rhbdf1 – Inactive rhomboid protein 1 in Danio rerio

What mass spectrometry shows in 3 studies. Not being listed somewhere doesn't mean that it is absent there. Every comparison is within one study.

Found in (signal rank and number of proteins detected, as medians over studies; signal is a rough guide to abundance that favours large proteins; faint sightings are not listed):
- ventricle | rank 3400 of 5000 (1 study)
- PAC2 cells | rank 4400 of 6400 (1 study)
- larval trunk | rank 4700 of 6800 (1 study)